ALCAM, CD166 antigen, Canis lupus [O46634]

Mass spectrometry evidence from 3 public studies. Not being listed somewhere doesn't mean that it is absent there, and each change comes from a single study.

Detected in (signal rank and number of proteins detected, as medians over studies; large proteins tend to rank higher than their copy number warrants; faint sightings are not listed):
cerebrospinal fluid: rank 230 of 1000 (1 study)
mammary tumor: rank 940 of 2000 (1 study)
endothelial colony-forming cells: rank 1800 of 7200 (1 study)

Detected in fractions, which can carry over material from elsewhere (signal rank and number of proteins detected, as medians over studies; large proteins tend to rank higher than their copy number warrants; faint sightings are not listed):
cerebrospinal fluid, SEC fraction 5: rank 170 of 1200 (1 study)
cerebrospinal fluid, depleted of abundant proteins: rank 210 of 1100 (1 study)

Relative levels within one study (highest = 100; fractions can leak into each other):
fractions of cerebrospinal fluid: depleted of abundant proteins 100, SEC fraction 5 87, whole 83, extracellular vesicles 24, down to SEC fraction 4 12

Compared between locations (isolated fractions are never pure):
pooled cerebrospinal fluid from dogs | SEC fraction 3 (EV-enriched) vs intact CSF | 2.6-fold lower (n=3)
pooled cerebrospinal fluid from dogs | SEC fraction 3 vs SEC fraction 5 | 4.5-fold lower (n=3)